Title: Xlr5c X-linked lymphocyte-regulated protein 5C, Mus musculus

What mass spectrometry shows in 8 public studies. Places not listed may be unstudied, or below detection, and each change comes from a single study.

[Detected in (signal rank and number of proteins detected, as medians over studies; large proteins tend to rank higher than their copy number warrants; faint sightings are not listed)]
- spermatocytes [no. 920 of 7000 (1 study)]
- spermatogonia [no. 1700 of 5900 (2 studies, 1000 to 2300)]
- round spermatids [no. 3100 of 6100 (2 studies, 2900 to 3200)]
- embryonic stem cells [no. 3700 of 5900 (4 studies, 2600 to 5500)]
- testis [no. 5400 of 8400 (1 study)]

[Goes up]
- epiblast-like stem cells (72 h) vs 2iL ground state [mouse E14Tg2a embryonic stem cells]: 2× (n=3)
- 2iL to serum/LIF for 3 days vs 2iL [mouse E14Tg2a embryonic stem cells]: 1.9× (n=3)

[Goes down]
- serum/LIF steady state vs 2iL ground state [mouse E14Tg2a embryonic stem cells]: quantified only in 2iL ground state (n=3)